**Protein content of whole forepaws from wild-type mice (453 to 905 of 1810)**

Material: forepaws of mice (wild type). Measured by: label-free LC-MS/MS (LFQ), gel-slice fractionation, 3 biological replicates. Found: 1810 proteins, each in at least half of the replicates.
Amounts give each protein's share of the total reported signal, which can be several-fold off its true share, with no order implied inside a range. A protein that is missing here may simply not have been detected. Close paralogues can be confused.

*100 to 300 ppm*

- A1bg
- Abracl
- Acaa2
- Acat1
- Acta2/Actg2
- Actn1
- Actr3
- Adh7
- Ahcy
- Akr1a1
- Akr1b1
- Anpep
- Arf4
- Arpc5
- Asprv1
- Atp5if1
- Atp5pb
- B2m
- Btf3
- Calml3
- Calu
- Cap1
- Capns1
- Capzb
- Cavin3
- Cbr2
- Cbr3
- Cbx3
- Chil3
- Ckb
- Clic1
- Cltb
- Clu
- Cma1
- Cnbp
- Cnn1
- Cse1l
- Cst6
- Cygb
- Dynlrb1
- Echs1
- Eef1b
- Eif4h
- Fabp3
- Fkbp1a
- Fkbp3
- Glrx
- Gnb2
- Gng12
- Gng5
- Grn
- Gstm2
- Hadh
- Hadha
- Hmgn2
- Hnrnpf
- Hprt1
- Hsd17b10
- Hspb7
- Ide
- Idh1
- Idh3a
- Iqgap1
- Kera
- Kng1
- Krt36
- Krtap13-21
- Krtap9-21
- Lmnb1
- Lsm6
- Manf
- Mfap2
- Mfap4
- Mtco2
- Mug1
- Mybpc1
- Myl9
- Myo1c
- Ndufs4
- Nedd8
- Npm1
- Nutf2
- Ostf1
- Paat
- Phb1
- Phb2
- Pkp1
- Prx
- Psma2
- Psma3
- Psma4
- Psma5
- Psmb1
- Psmb6
- Psme1
- Rab10
- Rab5c
- Rab6a/Rab6b
- Rnase2b
- Rnh1
- Rpl10/Rpl10l
- Rpl13a
- Rpl15
- Rpl19
- Rpl30
- Rpl36a
- Rpl4
- Rpl9
- Rprd1b
- Rps27
- S100a16
- Sarnp
- Scgb1b27
- Serpinf1
- Set
- Sfpq
- Snrpd1
- Snrpd2
- Snrpd3
- Sod2
- Sptbn1
- Srl
- Srsf7
- Stmn1
- Taldo1
- Tf
- Tgm3
- Tln1
- Tmsb4x
- Tnnt1
- Trim29
- Ttn
- Tuba4a
- Ywhaq

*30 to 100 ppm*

- 5430402E10Rik
- Acadl
- Acadm
- Acp1
- Actr1a
- Actr2
- Acyp2
- Adss1
- Ak3
- Angptl7
- Anp32b
- Anp32e
- Anxa3
- Anxa7
- Ap1b1
- Apoc1
- Aprt
- Arf5
- Arhgdib
- Arl8b
- Arpc1b
- Asah1
- Atp1a1
- Atp2a1
- Atp5mf
- Atp5mk
- Blmh
- Bpgm
- Ca1
- Canx
- Capza2
- Casp14
- Cast
- Cbr1
- Cct2
- Cct6a
- Cct8
- Cdh13
- Cfd
- Cfl2
- Chchd2
- Chmp4b
- Cilp2
- Cirbp
- Cisd1
- Ckap4
- Ckmt1
- Ckmt2
- Clic4
- Clta
- Cmpk1
- Cnpy2
- Coch
- Col18a1
- Col2a1
- Cox7a1
- Cp
- Crabp1
- Cst3
- Ctsa
- Ctsc
- Cttn
- Cyb5b
- Cyc1
- Cyfip1/Cyfip2
- Ddah2
- Ddx39b/Ddx39a
- Ddx3x/D1Pas1
- Ddx5
- Dld
- Dlst
- Dpy30
- Dpysl3
- Dsc3
- Dusp14
- Dync1h1
- Eci1
- Edf1
- Efhd2
- Eif1/Eif1b
- Eif1ax/Eif1a
- Eif3a
- Eif4b
- Eif4e
- Elob
- Eloc
- Ephx1
- Esd
- Ezr
- Fasn
- Fgb
- Fh
- Fhl3
- Fis1
- Flnb
- Fus
- G6pdx
- Gatd3
- Gda
- Ggct
- Glod4
- Gltp
- Gmfb
- Gnai2
- Gpd1
- Gsdma/Gsdma2
- Gstm5
- Hadhb
- Hal
- Hdgf
- Hk1
- Hnrnpa0
- Hnrnpc
- Hnrnph2
- Hnrnpm
- Hsd17b12
- Hsp90aa1
- Hspa9
- Hspb2
- Hspg2
- Idh2
- Idh3b
- Idi1
- Ighg2b
- Ighg2c
- Igkc
- Impa1
- Itga6
- Kgd4
- Khsrp
- Kpnb1
- Krt27
- Krt75
- Krt78
- Krt84
- Krtap13-20
- Krtap14
- Krtap4-22
- Lamc1
- Lap3
- Lasp1
- Lcp1
- Ldhb
- Lgalsl
- Lrrc59
- Ly6d
- Ly6g6c
- Macroh2a1
- Map4
- Mapk1
- Mapk3
- Mapre1
- Mat2a
- Mfge8
- Mgll
- Mtpn
- Mup4
- Myh14
- Myh3
- Myoc
- Naca
- Nccrp1
- Ndrg2
- Ndufa10
- Ndufa12
- Ndufa13
- Ndufa2
- Ndufa6
- Ndufa7
- Ndufa8
- Ndufab1
- Ndufb1
- Ndufb4
- Ndufs3
- Ndufs5
- Ndufv2
- Nefl
- Nefm
- Ngp
- Nid1
- Nipsnap2
- Npc2
- Nucb1
- Otub1
- P03987 (Ig gamma-3 chain C region)
- Pa2g4
- Pabpc1
- Pcbp1
- Pdap1
- Pdcd5
- Pdcd6
- Pdcd6ip
- Pdha1
- Pdhb
- Pdia6
- Pdlim1
- Pea15
- Pfdn2
- Pfdn6
- Pfkm
- Pgd
- Pgls
- Pgm1
- Pgrmc1
- Pip
- Pkp3
- Plg
- Pls3
- Pnp
- Pof1b
- Ppa1
- Ppm1g
- Ppp1ca
- Ppp2r1a
- Prdx3
- Prg2
- Prph
- Psmb2
- Psmb3
- Psmb4
- Psmb7
- Psmd1
- Psmd11
- Psmd8
- Psme2
- Psph
- Ptbp1
- Ptges3
- Pycard
- Rab14
- Rab2a/Rab2b
- Ranbp1
- Rbm8a
- Rbmxl1/Rbmx
- Rcn3
- Reep5
- Rida
- Rnase4
- Rpl18a
- Rpl22l1
- Rpl28
- Rpl3
- Rpl32
- Rpl37a
- Rpl5
- Rps15
- Rps23
- Rps29
- Rps5
- Rptn
- Rrbp1
- Rsu1
- Rtn4
- S100a7l2
- S100a8
- S100a9
- Sdha
- Sdhb
- Sec61b
- Selenbp1/Selenbp2
- Septin2
- Septin7
- Serpina3m
- Serpinb12
- Serpinb3a
- Serping1
- Sfxn3
- Skp1
- Slc25a1
- Slc25a3
- Smpx
- Snrpb/Snrpn
- Snrpe
- Snu13
- Snx12
- Sod3
- Spp2
- Spr
- Sri
- Srsf5
- Ssr1
- St13
- Stip1
- Sub1
- Syncrip
- Syne1
- Thbs4
- Timm13
- Timm8a1
- Tmed10
- Tmed9
- Tnmd
- Tnni1
- Tpd52
- Tpd52l2
- Tsn
- Tsnax
- Ttc6
- Tuba3a
- Tubb2a/Tubb2b
- Tufm
- Txndc12
- Txndc5
- Uba1
- Ube2i
- Uchl1
- Uqcrc1
- Uqcrq
- Urah
- Vamp3
- Vamp8
- Vdac3
- Vps29
- Vps35
- Vsig8
- Vtn
- Vwa5a
- Wdr1
- Ybx3